== Drosophila melanogaster Dmel\CG9752 (Queuosine salvage protein) [Q9W2I2] ==

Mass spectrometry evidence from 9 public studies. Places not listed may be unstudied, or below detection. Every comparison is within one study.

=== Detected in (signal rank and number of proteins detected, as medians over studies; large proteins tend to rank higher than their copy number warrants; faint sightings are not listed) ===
S2 cells (Drosophila melanogaster with Cricket paralysis virus) [no. 390 of 1400 (1 study)]
S2 cells [no. 400 of 1400 (1 study)]
S2R+ cells [no. 870 of 4200 (1 study)]
prepupa [no. 2400 of 6900 (1 study)]
larva [no. 2600 of 5100 (2 studies, 2400 to 2800)]
head [no. 3200 of 5100 (2 studies, 2000 to 4400)]

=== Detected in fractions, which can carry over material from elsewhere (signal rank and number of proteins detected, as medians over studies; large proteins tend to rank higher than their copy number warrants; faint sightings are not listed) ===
L2-4 cells, cytoplasm [no. 470 of 3300 (1 study)]
L2-4 cells, membranes [no. 900 of 3900 (1 study)]
L2-4 cells, soluble nuclear extract [no. 950 of 3800 (1 study)]
L2-4 cells, chromatin [no. 940 of 3400 (1 study)]

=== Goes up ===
P. entomophila infection (16 h) vs uninfected — dissected guts of adult female Drosophila melanogaster — 1.6-fold (n=5)

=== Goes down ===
POLγ exonuclease-deficient mtDNA mutator vs tamas wild-type control — fat body of third instar Drosophila melanogaster larvae — 2.1-fold (n=4)

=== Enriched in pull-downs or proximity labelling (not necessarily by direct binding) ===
eIF4AIII-GFP pull-down vs GFP alone — anti-GFP pull-downs from ovaries of transgenic Drosophila melanogaster flies — quantified only in eIF4AIII (n=3)
Hrp48-GFP pull-down vs GFP alone — anti-GFP pull-downs from ovaries of transgenic Drosophila melanogaster flies — quantified only in Hrp48 (n=3)
Vasa-GFP pull-down vs GFP alone — anti-GFP pull-downs from ovaries of transgenic Drosophila melanogaster flies — quantified only in Vasa (n=3)